TG 16:1_18:2_20:5

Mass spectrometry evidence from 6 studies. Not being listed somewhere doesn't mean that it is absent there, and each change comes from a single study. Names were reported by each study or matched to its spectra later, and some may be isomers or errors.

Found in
bone (Homo sapiens) — 1 study
white adipose tissue (Homo sapiens) — 1 study
adrenal gland (Mus musculus) — 1 study
brown adipose tissue (Mus musculus) — 1 study
eye (Mus musculus) — 1 study
kidney (Mus musculus) — 1 study
liver (Mus musculus) — 1 study
skeletal muscle (Mus musculus) — 1 study
testis (Mus musculus) — 1 study
white adipose tissue (Mus musculus) — 1 study
blood serum (Mus musculus) — 1 study
adipose tissue (Mus musculus) — 1 study
blood plasma (Rattus norvegicus) — 1 study

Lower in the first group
after meal vs before meal, high-fat diet [blood plasma of rats fed a high-fat diet]: 2-fold (n=10)
high-fat diet vs low-fat control diet, before meal [blood plasma of rats fed a high-fat diet vs blood plasma of rats fed a low-fat control diet]: 2.8-fold (n=10)
high-fat diet vs low-fat control diet, after meal [blood plasma of rats fed a high-fat diet vs blood plasma of rats fed a low-fat control diet]: 4-fold (n=10)